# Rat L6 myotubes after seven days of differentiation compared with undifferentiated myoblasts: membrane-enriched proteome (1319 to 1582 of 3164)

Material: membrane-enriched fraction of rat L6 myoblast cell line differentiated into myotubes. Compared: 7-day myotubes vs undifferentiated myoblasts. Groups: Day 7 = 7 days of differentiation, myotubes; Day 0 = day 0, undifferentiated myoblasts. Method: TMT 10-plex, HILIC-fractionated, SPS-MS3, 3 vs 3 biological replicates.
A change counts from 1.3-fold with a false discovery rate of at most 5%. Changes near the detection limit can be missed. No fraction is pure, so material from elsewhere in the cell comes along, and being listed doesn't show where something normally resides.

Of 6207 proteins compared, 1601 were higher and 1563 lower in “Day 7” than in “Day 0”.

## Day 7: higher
- Nfic – Nuclear factor 1 [O70188] [1.8×, 3/3 agree]
- Nans – N-acetylneuraminic acid synthase [B1WC26] [1.8×, 3/3 agree]
- Stam – Protein Stam [B5DF55] [1.8×, 3/3 agree]
- Wipi2 – WD repeat domain phosphoinositide-interacting protein 2 [Q6AY57] [1.8×, 3/3 agree]
- Nfkb1 – Nuclear factor NF-kappa-B p105 subunit [Q63369] [1.8×, 3/3 agree]
- Ublcp1 – Isoform of Q5FWT7, Ubiquitin-like domain-containing CTD phosphatase 1 [A0A0H2UHC8] [1.8×, 3/3 agree]
- Mfap3l – Microfibrillar-associated protein 3-like [Q6AYP2] [1.8×, 3/3 agree]
- Sp1 – Transcription factor Sp1 [Q01714] [1.8×, 3/3 agree]
- Hspa4l – Isoform of P83581, Heat shock 70 kDa protein 4L [B4F772] [1.8×, 3/3 agree]
- Armc6 – Armc6 protein [B2RYL4] [1.8×, 3/3 agree]
- Sypl1 – Isoform of A0A0G2KA82, Protein Sypl1 [Q66H18] [1.8×, 3/3 agree]
- Hdgfl3 – Hepatoma-derived growth factor-related protein 3 [Q923W4] [1.8×, 3/3 agree]
- Ahsa2 – Protein Ahsa2 [A0A0G2K7W5] [1.8×, 3/3 agree]
- Tmem143 – Protein Tmem143 [D3ZSD8] [1.8×, 3/3 agree]
- Rbm4 – Isoform of M0R9Q1, Protein Rbm4 [D4A1W5] [1.8×, 3/3 agree]
- Reps1 – Protein Reps1 [A0A0G2JZY3] [1.8×, 3/3 agree]
- Ssu72 – RNA polymerase II subunit A C-terminal domain phosphatase SSU72 [Q4KLK9] [1.8×, 3/3 agree]
- Peg3 – Protein phosphatase 1 regulatory subunit 15A [D4AB33] [1.8×, 3/3 agree]
- Vps25 – Vacuolar protein-sorting-associated protein 25 [P0C0A1] [1.8×, 3/3 agree]
- Gsn – Gelsolin [Q68FP1] [1.8×, 3/3 agree]
- Dhx32 – Protein Dhx32 [D3ZGJ0] [1.8×, 3/3 agree]
- Cul5 – Isoform of Q9JJ31, Cullin 5 [A0A0H2UHG3] [1.8×, 3/3 agree]
- Ppp2r2a – Serine/threonine-protein phosphatase 2A 55 kDa regulatory subunit B alpha isoform [P36876] [1.8×, 3/3 agree]
- Mat2b – Methionine adenosyltransferase 2 subunit beta [Q5U2R0] [1.8×, 3/3 agree]
- Oma1 – Metalloendopeptidase OMA1, mitochondrial [D3ZS74] [1.8×, 3/3 agree]
- Angpt1 – Isoform of O35460, Angiopoietin 1, isoform CRA_a [F1LSB2] [1.8×, 2/2 agree]
- Dok7 – Protein Dok7 [D3ZDW9] [1.8×, 2/2 agree]
- Mapk8ip3 – C-Jun-amino-terminal kinase-interacting protein 3 [E9PSK7] [1.8×, 3/3 agree]
- Eea1 – Protein Eea1 [A0A0G2K051] [1.8×, 3/3 agree]
- Hip1r – Protein Hip1r [F1LML7] [1.8×, 3/3 agree]
- Utp14a – Protein Utp14a [D3ZZY2] [1.8×, 3/3 agree]
- Dscr3 – Down syndrome critical region gene 3 (Predicted), isoform CRA_c [E9PU42] [1.8×, 3/3 agree]
- Sorbs1 – Isoform of P84109, Sorbin and SH3 domain-containing protein 1 [F1M820] [1.7×, 3/3 agree]
- Idh3B – Isocitrate dehydrogenase [NAD] subunit beta, mitochondrial [Q68FX0] [1.7×, 3/3 agree]
- Ppp1r7 – Protein phosphatase 1 regulatory subunit 7 [Q5HZV9] [1.7×, 3/3 agree]
- Pcolce – Procollagen C-endopeptidase enhancer 1 [O08628] [1.7×, 3/3 agree]
- Bicd1 – Bicaudal D homolog 1 (Drosophila) (Predicted) [D4ADZ2] [1.7×, 2/2 agree]
- Tp53bp1 – Protein Tp53bp1 [F1M842] [1.7×, 3/3 agree]
- Kri1 – Protein Kri1 [A0A0G2K4X2] [1.7×, 3/3 agree]
- Cpeb2 – Protein Cpeb2 [A0A0G2K520] [1.7×, 3/3 agree]
- Plcd3 – Phosphoinositide phospholipase C [D4A978] [1.7×, 3/3 agree]
- Lancl1 – Glutathione S-transferase LANCL1 [Q9QX69] [1.7×, 3/3 agree]
- Fem1a – Protein fem-1 homolog A [Q4V890] [1.7×, 3/3 agree]
- Dcps – Isoform of Q8K4F7, Decapping enzyme, scavenger [Q3B8P4] [1.7×, 3/3 agree]
- Rtcd1 – Protein Rtcd1 [Q68FS8] [1.7×, 3/3 agree]
- Mtss1l – Protein Mtss1l [D4A3S6] [1.7×, 3/3 agree]
- Pgam1 – Phosphoglycerate mutase 1 [P25113] [1.7×, 3/3 agree]
- Nub1 – Protein Nub1 [F7ES73] [1.7×, 3/3 agree]
- Pxk – PX domain-containing protein kinase-like protein [Q4FZZ1] [1.7×, 3/3 agree]
- Hibch – 3-hydroxyisobutyryl-CoA hydrolase, mitochondrial [Q5XIE6] [1.7×, 3/3 agree]
- Urod – Isoform of P32362, Uroporphyrinogen decarboxylase [B0BN55] [1.7×, 3/3 agree]
- LOC100362453 – Serine/threonine-protein phosphatase [A0A0G2JYA4] [1.7×, 3/3 agree]
- D2hgdh – D-2-hydroxyglutarate dehydrogenase, mitochondrial [P84850] [1.7×, 3/3 agree]
- Dmac2l – ATP synthase subunit s, mitochondrial [Q5XIM4] [1.7×, 3/3 agree]
- Csnk2a1 – Casein kinase II subunit alpha [P19139] [1.7×, 3/3 agree]
- Ptbp2 – Polypyrimidine tract-binding protein 2 [Q66H20] [1.7×, 3/3 agree]
- Jph2 – Junctophilin-2 [Q2PS20] [1.7×, 3/3 agree]
- Bles03 – UPF0696 protein C11orf68 homolog [Q566Q8] [1.7×, 3/3 agree]
- Uqcrq – Cytochrome b-c1 complex subunit 8 [Q7TQ16] [1.7×, 3/3 agree]
- Zfyve16 – Protein Zfyve16 [D4ADF6] [1.7×, 2/2 agree]
- Nek7 – Isoform of D3ZBE5, Serine/threonine-protein kinase Nek7 [A0A0G2JUP0] [1.7×, 3/3 agree]
- Hexa – Beta-hexosaminidase subunit alpha [Q641X3] [1.7×, 3/3 agree]
- Angel1 – Isoform of B2RYM0, Protein angel homolog 1 [A0A0G2K3W9] [1.7×, 3/3 agree]
- Aarsd1 – Alanyl-tRNA editing protein Aarsd1 [Q5XI97] [1.7×, 3/3 agree]
- Ccdc141 – Coiled-coil domain-containing protein 141 [D3ZEY0] [1.7×, 3/3 agree]
- Ppil3 – Peptidyl-prolyl cis-trans isomerase-like 3 [Q812D3] [1.7×, 3/3 agree]
- Fis1 – Mitochondrial fission 1 protein [P84817] [1.7×, 3/3 agree]
- Hnrnpa3 – Heterogeneous nuclear ribonucleoprotein A3 [Q6URK4] [1.7×, 3/3 agree]
- Acsf3 – Protein Acsf3 [D3ZUX7] [1.7×, 3/3 agree]
- Aff4 – AF4/FMR2 family, member 4 (Predicted) [D3ZSX2] [1.7×, 3/3 agree]
- Rps6kb1 – Ribosomal protein S6 kinase beta-1 [P67999] [1.7×, 3/3 agree]
- Pgls – Isoform of P85971, 6-phosphogluconolactonase [G3V8D5] [1.7×, 3/3 agree]
- Pak1ip1 – PAK1 interacting protein 1 [Q32PZ0] [1.7×, 3/3 agree]
- Eci1 – Enoyl-CoA delta isomerase 1, mitochondrial [P23965] [1.7×, 3/3 agree]
- Aspscr1 – Protein Aspscr1 [F1LR71] [1.7×, 3/3 agree]
- Hspb8 – Heat shock protein beta-8 [Q9EPX0] [1.7×, 3/3 agree]
- Lpin3 – Lipin 3 [Q5EBA5] [1.7×, 3/3 agree]
- Gorasp1 – Golgi reassembly-stacking protein 1 [O35254] [1.7×, 3/3 agree]
- Sos2 – Protein Sos2 [F1MAI3] [1.7×, 3/3 agree]
- Mri1 – Methylthioribose-1-phosphate isomerase [Q5HZE4] [1.7×, 3/3 agree]
- Idh3g – Isoform of P41565, Isocitrate dehydrogenase [Q5XIJ3] [1.7×, 3/3 agree]
- Nubpl – Protein Nubpl [D3ZFQ3] [1.7×, 3/3 agree]
- Chlsn – Cholesin [Q5I0E3] [1.7×, 3/3 agree]
- Iah1 – Isoamyl acetate-hydrolyzing esterase 1 homolog [Q711G3] [1.7×, 3/3 agree]
- Gns – Glucosamine (N-acetyl)-6-sulfatase [Q32KJ5] [1.7×, 3/3 agree]
- Nmral1 – Isoform of P86172, NmrA-like family domain-containing protein 1 [D3ZDB9] [1.7×, 3/3 agree]
- Vps28 – Vacuolar protein sorting-associated protein 28 homolog [B5DEN9] [1.7×, 3/3 agree]
- LOC103694902 – Isoform of P63149, Protein LOC103694902 [A0A0G2JYU5] [1.7×, 3/3 agree]
- Ssbp1 – Single-stranded DNA-binding protein, mitochondrial [P28042] [1.7×, 3/3 agree]
- Nenf – Neudesin [Q6IUR5] [1.7×, 3/3 agree]
- Setd2 – Protein Setd2 [A0A0G2KB10] [1.7×, 3/3 agree]
- Ncbp2 – Nuclear cap-binding protein subunit 2 [B1WC40] [1.7×, 3/3 agree]
- Gmpr2 – GMP reductase [A0A0G2JX25] [1.7×, 2/2 agree]
- Nck1 – Protein Nck1 [A0A0G2JUA7] [1.7×, 3/3 agree]
- Blvra – Biliverdin reductase A [P46844] [1.7×, 3/3 agree]
- H6pd – Hexose-6-phosphate dehydrogenase (Glucose 1-dehydrogenase) (Predicted), isoform CRA_b [D4A7D7] [1.7×, 2/2 agree]
- Slc6a8 – Isoform of P28570, Transporter [B4F7D9] [1.7×, 3/3 agree]
- Bckdk – Branched-chain alpha-ketoacid dehydrogenase kinase [Q00972] [1.7×, 3/3 agree]
- Cul2 – Protein Cul2 [A0A0G2K761] [1.7×, 3/3 agree]
- Prkra – Isoform of Q4V8C7, Interferon-inducible double-stranded RNA-dependent protein kinase activator A [G3V7J2] [1.7×, 3/3 agree]
- Gfm1 – Elongation factor G, mitochondrial [Q07803] [1.7×, 3/3 agree]
- Rufy3 – Isoform of Q5FVJ0, Protein RUFY3 [A0A0G2K6A9] [1.7×, 3/3 agree]
- Etfdh – Isoform of Q6UPE1, Electron transfer flavoprotein-ubiquinone oxidoreductase, mitochondrial [Q66HF3] [1.7×, 3/3 agree]
- Cds2 – Isoform of Q91XU8, Phosphatidate cytidylyltransferase [G3V8W2] [1.7×, 3/3 agree]
- Rbm14 – Protein LOC100911677 [M0R9Q1] [1.7×, 3/3 agree]
- Cyb5d2 – Neuferricin [Q6AY62] [1.7×, 3/3 agree]
- Pex11b – Peroxisomal biogenesis factor 11 beta [Q4KM24] [1.7×, 3/3 agree]
- Ptpn21 – Isoform of Q62728, Tyrosine-protein phosphatase non-receptor type 21 [A0A0G2JTB7] [1.7×, 3/3 agree]
- Nfkb2 – Nuclear factor of kappa light polypeptide gene enhancer in B-cells 2, p49/p100 [Q5U2Z4] [1.7×, 3/3 agree]
- Atp5pb – ATP synthase peripheral stalk subunit b, mitochondrial [P19511] [1.7×, 3/3 agree]
- H1-4 – Histone H1.4 [P15865] [1.7×, 3/3 agree]
- Rbm7 – Protein Rbm7 [F1M8F0] [1.7×, 3/3 agree]
- Mdh2 – Malate dehydrogenase, mitochondrial [P04636] [1.7×, 3/3 agree]
- Ltbp1 – Isoform of Q00918, Latent transforming growth factor beta binding protein 1 [D3ZAA3] [1.7×, 3/3 agree]
- Tfam – Transcription factor A, mitochondrial [Q91ZW1] [1.7×, 3/3 agree]
- Parp3 [Q5U2U3] [1.7×, 3/3 agree]
- Ranbp3 – Protein Ranbp3 [M0RD63] [1.7×, 3/3 agree]
- Crkl – Crk-like protein [Q5U2U2] [1.7×, 3/3 agree]
- Anp32b – Acidic leucine-rich nuclear phosphoprotein 32 family member B [Q9EST6] [1.7×, 3/3 agree]
- Map1a – Isoform of P34926, Microtubule-associated protein 1A [A0A0G2K5C6] [1.7×, 3/3 agree]
- Rdh5 – Protein Rdh5 [A0A0G2K1R4] [1.7×, 3/3 agree]
- Eef1b2 – Elongation factor 1-beta [A6IPG1] [1.7×, 3/3 agree]
- Cd55 – Decay accelarating factor 1, isoform CRA_d [A0A0G2QC50] [1.7×, 2/2 agree]
- Rraga – Ras-related GTP-binding protein A [Q63486] [1.7×, 3/3 agree]
- Pitpna – Phosphatidylinositol transfer protein alpha isoform [P16446] [1.7×, 3/3 agree]
- Anp32e – Acidic leucine-rich nuclear phosphoprotein 32 family member E [Q5XIE0] [1.7×, 3/3 agree]
- Nln – Isoform of P42676, Neurolysin (Metallopeptidase M3 family), isoform CRA_a [A0A0G2JSY3] [1.7×, 3/3 agree]
- Abcf1 – ATP-binding cassette sub-family F member 1 [Q6MG08] [1.7×, 3/3 agree]
- Tnnc1 – Cardiac troponin C [Q4PP99] [1.7×, 3/3 agree]
- Mrps36 – Isoform of A0A0G2JZC3, Protein Mrps36 [M0R776] [1.7×, 3/3 agree]
- Kif5b – Kinesin-1 heavy chain [Q2PQA9] [1.7×, 3/3 agree]
- Pdhx – Isoform of Q7TQ85, Protein Pdhx [A0A0G2JZH8] [1.7×, 3/3 agree]

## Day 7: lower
- Tmpo – Lamina-associated polypeptide 2, isoform beta [Q62733] [1.8×, 3/3 agree]
- St7l – Isoform of Q68FW3, Suppressor of tumorigenicity 7 protein-like [A0A0G2K7G8] [1.8×, 3/3 agree]
- Faf2 – Isoform of Q5BK32, FAS-associated factor 2 [A0A0G2JTA0] [1.8×, 3/3 agree]
- H4c2 – Histone H4 [P62804] [1.8×, 3/3 agree]
- Slc39a7 – Zinc transporter SLC39A7 [Q6MGB4] [1.8×, 3/3 agree]
- Cd2ap – CD2-associated protein [F1LRS8] [1.8×, 2/2 agree]
- D3ZEP6 – Uncharacterized protein [1.8×, 3/3 agree]
- Ermp1 – Isoform of Q6UPR8, Endoplasmic reticulum metallopeptidase 1 [F1M6W2] [1.8×, 3/3 agree]
- Zc3h3 – Protein Zc3h3 [D3ZKY5] [1.8×, 3/3 agree]
- Arse – Arylsulfatase E [Q32KK0] [1.8×, 3/3 agree]
- Rpl10a – Large ribosomal subunit protein uL1 [P62907] [1.8×, 3/3 agree]
- Slco3a1 – Isoform of Q99N02, Solute carrier organic anion transporter family member [A0A0G2K992] [1.8×, 3/3 agree]
- B3galnt2 – Protein B3galnt2 [D3Z9C4] [1.8×, 3/3 agree]
- Rad21 – Protein Rad21 [Q4KLH7] [1.8×, 3/3 agree]
- Mtpn – Myotrophin [P62775] [1.8×, 3/3 agree]
- Spred1 – Protein Spred1 [Q3C2P9] [1.8×, 3/3 agree]
- Ccdc71l – Protein Ccdc71l [F1M119] [1.8×, 2/2 agree]
- Glipr2 – Protein Glipr2 [F1M5V2] [1.8×, 3/3 agree]
- Ahnak – Protein Ahnak [A0A0G2JUA5] [1.8×, 3/3 agree]
- Plscr1 – Isoform of P58195, Phospholipid scramblase 1 [A0A0G2K0E4] [1.8×, 3/3 agree]
- Abhd12 – Lysophosphatidylserine lipase ABHD12 [Q6AYT7] [1.8×, 3/3 agree]
- Taz – Protein Taz [Q4KLG6] [1.8×, 3/3 agree]
- Brf1 – BRF1 homolog, subunit of RNA polymerase III transcription initiation factor IIIB (S. cerevisiae) (Predicted), isoform CRA_a [D4A8W8] [1.8×, 2/2 agree]
- Hn1l – Isoform of Q5BK20, HN1-like protein [A0A059NZV6] [1.8×, 3/3 agree]
- Clcn6 – Chloride channel protein [D4A3H5] [1.8×, 3/3 agree]
- Trpm7 – Isoform of Q925B3, Transient receptor potential cation channel subfamily M member 7 [A0A0G2JYN5] [1.8×, 3/3 agree]
- Sppl3 – Protein Sppl3 [D3ZY49] [1.8×, 3/3 agree]
- Slc35b2 – D-serine modulator-1 [Q497A2] [1.8×, 3/3 agree]
- Kmt2b – Protein Kmt2b [A0A0G2K1E3] [1.8×, 3/3 agree]
- Cybc1 – Cytochrome b-245 chaperone 1 [Q6AYA6] [1.8×, 3/3 agree]
- Pycr1 – Pyrroline-5-carboxylate reductase [D3ZXI0] [1.8×, 3/3 agree]
- LOC103689982 – Protein LOC103689982 [G3V7N6] [1.8×, 3/3 agree]
- Pak3 – Serine/threonine-protein kinase PAK 3 [Q62829] [1.8×, 3/3 agree]
- Ttc28 – Protein Ttc28 [D3ZXP1] [1.8×, 3/3 agree]
- Nfxl1 – Protein Nfxl1 [F1LNF3] [1.8×, 3/3 agree]
- Cnn2 – Calponin [D3ZRX9] [1.8×, 3/3 agree]
- Antxr2 – Protein Antxr2 [F1LT78] [1.8×, 3/3 agree]
- Numa1 – Isoform of F7FF45, Protein Numa1 [F1LW91] [1.8×, 3/3 agree]
- Slc39a3 – Zinc transporter ZIP3 [Q5U1X7] [1.8×, 3/3 agree]
- Armcx3 – Isoform of Q5XID7, Armadillo repeat-containing X-linked protein 3 [A0A0G2KAU2] [1.8×, 3/3 agree]
- Ripor2 – Rho family-interacting cell polarization regulator 2 [Q7TP54] [1.8×, 3/3 agree]
- Nop16 – Nucleolar protein 16 [Q1RP77] [1.8×, 3/3 agree]
- Nup153 – Isoform of P49791, Nuclear pore complex protein Nup153 [G3V662] [1.8×, 3/3 agree]
- Cntn1 – Contactin-1 [Q63198] [1.8×, 3/3 agree]
- Selt – Isoform of Q1H5H1, Selenoprotein T [A0A0G2K3B2] [1.8×, 3/3 agree]
- A0A0G2K7N7 – Uncharacterized protein [1.8×, 3/3 agree]
- Dipk1b – Divergent protein kinase domain 1B [Q5FVL3] [1.8×, 3/3 agree]
- LOC100911196 – Protein LOC100911196 [M0R740] [1.8×, 3/3 agree]
- H2afy2 – Core histone macro-H2A [B1WC28] [1.8×, 3/3 agree]
- Rpl7 – Isoform of P05426, 60S ribosomal protein L7 [B0K031] [1.8×, 3/3 agree]
- Rpn1 – Isoform of P07153, Dolichyl-diphosphooligosaccharide--protein glycosyltransferase subunit 1 [Q6P7A7] [1.8×, 3/3 agree]
- Tmem129 – Protein LOC688176 [B1WBR6] [1.8×, 3/3 agree]
- Ehmt2 – Isoform of Q6MG72, Protein Ehmt2 [A0A0G2K8H1] [1.8×, 3/3 agree]
- Cpt1c – Palmitoyl thioesterase CPT1C [F1LN46] [1.8×, 3/3 agree]
- Tctn1 – Protein Tctn1 [D4A3L5] [1.8×, 3/3 agree]
- Rhbdf1 – Inactive rhomboid protein 1 [Q499S9] [1.8×, 3/3 agree]
- Uqcrh – Cytochrome b-c1 complex subunit 6, mitochondrial [Q5M9I5] [1.8×, 3/3 agree]
- Ddah1 – N(G),N(G)-dimethylarginine dimethylaminohydrolase 1 [O08557] [1.8×, 3/3 agree]
- Alg5 – Asparagine-linked glycosylation 5 homolog (Yeast, dolichyl-phosphate beta-glucosyltransferase), isoform CRA_a [Q4QQS6] [1.8×, 3/3 agree]
- Hsp90b1 – Isoform of Q66HD0, Endoplasmin [A0A0A0MY09] [1.8×, 3/3 agree]
- Tcirg1 – V-type proton ATPase subunit a [G3V887] [1.8×, 3/3 agree]
- Dgke – Diacylglycerol kinase [A0A096UWG9] [1.8×, 3/3 agree]
- F2r – Proteinase-activated receptor 1 [P26824] [1.8×, 3/3 agree]
- Llph – Protein Llph [B0BN98] [1.8×, 3/3 agree]
- Mgst1 – Microsomal glutathione S-transferase 1 [P08011] [1.8×, 3/3 agree]
- Rrs1 – Ribosome biogenesis regulatory protein homolog [A1A5P2] [1.8×, 3/3 agree]
- Pgap1 – GPI inositol-deacylase [Q765A7] [1.8×, 3/3 agree]
- Clta – Clathrin light chain A [P08081] [1.8×, 3/3 agree]
- Prkce – Protein kinase C epsilon type [P09216] [1.8×, 3/3 agree]
- Mcfd2 – Isoform of Q8K5B3, Multiple coagulation factor deficiency 2 [Q6GQY2] [1.8×, 3/3 agree]
- Tpd52l2 – Tumor protein D54 [Q6PCT3] [1.8×, 3/3 agree]
- Tmco1 – Calcium load-activated calcium channel [Q5I0H4] [1.8×, 3/3 agree]
- Acvr1 – Isoform of P80201, Serine/threonine-protein kinase receptor [A0A0G2K2P7] [1.8×, 3/3 agree]
- Mbtps2 – Protein Mbtps2 [D3ZDS6] [1.8×, 3/3 agree]
- M6pr – Cation-dependent mannose-6-phosphate receptor [Q6AY20] [1.8×, 3/3 agree]
- Zfp57 – Zinc finger protein 57 [A0JPK3] [1.8×, 2/2 agree]
- Adam9 – Protein Adam9 [E9PTA4] [1.8×, 3/3 agree]
- Rab27b – Ras-related protein Rab-27B [Q99P74] [1.8×, 3/3 agree]
- Rab5c – Protein Rab5c [B0BNK1] [1.7×, 3/3 agree]
- Lsm14a – Lsm14a protein [B2GV58] [1.7×, 3/3 agree]
- LOC100912218 – Protein LOC100912218 [A0A096MJ54] [1.7×, 3/3 agree]
- Scarf2 – Protein Scarf2 [D3ZBQ5] [1.7×, 3/3 agree]
- Duoxa1 – Protein Duoxa1 [D3ZEH0] [1.7×, 3/3 agree]
- S1pr2 – Sphingosine 1-phosphate receptor 2 [P47752] [1.7×, 3/3 agree]
- Cant1 – Soluble calcium-activated nucleotidase 1 [Q8K4Y7] [1.7×, 3/3 agree]
- Pcnxl3 – Protein Pcnxl3 [D3ZSQ1] [1.7×, 3/3 agree]
- Pcdhga1 – Protein Pcdhga1 [D4ACT6] [1.7×, 3/3 agree]
- Rpl15 – Large ribosomal subunit protein eL15 [P61314] [1.7×, 3/3 agree]
- Cln6 – Protein Cln6 [D3ZZ46] [1.7×, 3/3 agree]
- Evc – Protein Evc [G3V706] [1.7×, 3/3 agree]
- Znf22 – Zinc finger protein 22 [Q9ERU2] [1.7×, 3/3 agree]
- Ebna1bp2 – EBNA1 binding protein 2 [Q5M920] [1.7×, 3/3 agree]
- Srd5a3 – Polyprenal reductase [Q5RJM1] [1.7×, 3/3 agree]
- Ubxn4 – UBX domain-containing protein 4 [Q5HZY0] [1.7×, 3/3 agree]
- Utp3 – Something about silencing protein 10 [Q6AXX4] [1.7×, 3/3 agree]
- Pdia4 – Isoform of P38659, Protein disulfide-isomerase A4 [G3V6T7] [1.7×, 3/3 agree]
- Sel1l – Isoform of Q80Z70, Protein sel-1 homolog 1 [G3V9D3] [1.7×, 3/3 agree]
- Ap1ar – Protein Ap1ar [A0A0G2K0K6] [1.7×, 3/3 agree]
- Plxdc1 – ADP-ribosylation factor-like 12 (Predicted) [D3ZEE4] [1.7×, 3/3 agree]
- Cyp39a1 – Cytochrome P450, family 39, subfamily a, polypeptide 1 (Predicted), isoform CRA_a [D4AE09] [1.7×, 3/3 agree]
- Anxa2 – Annexin A2 [Q07936] [1.7×, 3/3 agree]
- Exog – Endonuclease G-like 1 (Predicted), isoform CRA_d [D3ZTW9] [1.7×, 3/3 agree]
- Srsf3 – Protein LOC100910660 [Q0ZFS8] [1.7×, 3/3 agree]
- Alg9 – Asparagine-linked glycosylation 9 homolog (Yeast, alpha 1,2 mannosyltransferase) (Predicted) [D3ZCW5] [1.7×, 3/3 agree]
- Abcc4 – ATP-binding cassette subfamily C member 4 [F1M3J4] [1.7×, 3/3 agree]
- Slc25a17 – Protein Slc25a17 [B2GUY8] [1.7×, 3/3 agree]
- Tap2 – Antigen peptide transporter 2 [P36372] [1.7×, 3/3 agree]
- Mfn1 – Mitofusin-1 [Q8R4Z9] [1.7×, 3/3 agree]
- Pole – DNA polymerase [D3Z8X4] [1.7×, 3/3 agree]
- Abca3 – Phospholipid-transporting ATPase ABCA3 [A0A0G2K1Q8] [1.7×, 3/3 agree]
- Pabpc1 – Polyadenylate-binding protein 1 [Q9EPH8] [1.7×, 3/3 agree]
- Dhcr7 – 7-dehydrocholesterol reductase [Q9Z2Z8] [1.7×, 3/3 agree]
- Csrp2 – Isoform of Q62908, Cysteine and glycine-rich protein 2 [G3V9V9] [1.7×, 3/3 agree]
- Gtf2b – Transcription initiation factor IIB [P62916] [1.7×, 3/3 agree]
- Zfp800 – Protein Zfp800 [D3ZPQ4] [1.7×, 3/3 agree]
- Ttc8 – Protein Ttc8 [B1WBT5] [1.7×, 2/2 agree]
- Dock1 – Protein Dock1 [D3ZZW1] [1.7×, 3/3 agree]
- Zfpl1 – Protein Zfpl1 [M0RCA3] [1.7×, 3/3 agree]
- Gtpbp4 – Isoform of Q99P77, Nucleolar GTP-binding protein 1 [M0R623] [1.7×, 3/3 agree]
- Abhd17a – Alpha/beta hydrolase domain-containing protein 17A [Q5XIJ5] [1.7×, 3/3 agree]
- Mospd2 – Protein Mospd2 [A0A0G2K8D1] [1.7×, 3/3 agree]
- Slc11a2 – Natural resistance-associated macrophage protein 2 [O54902] [1.7×, 3/3 agree]
- Tmco3 – Protein Tmco3 [D4A3Z8] [1.7×, 3/3 agree]
- Rpl19 – Large ribosomal subunit protein eL19 [P84100] [1.7×, 3/3 agree]
- Col4a2 – Protein Col4a2 [F1M6Q3] [1.7×, 3/3 agree]
- Ankrd46 – Ankyrin repeat domain-containing protein 46 [Q76K24] [1.7×, 3/3 agree]
- Lmf1 – Lipase maturation factor [D3ZF16] [1.7×, 3/3 agree]
- Fkbp11 – Isoform of P61206, Peptidyl-prolyl cis-trans isomerase [G3V7V5] [1.7×, 3/3 agree]
- Prrc2a – Protein PRRC2A [Q6MG48] [1.7×, 3/3 agree]
- Cstf3 – Protein Cstf3 [F1M4W7] [1.7×, 3/3 agree]
- Cldnd1 – Claudin domain containing 1, isoform CRA_b [G3V674] [1.7×, 3/3 agree]
- Rab7a – Ras-related protein Rab-7a [P09527] [1.7×, 3/3 agree]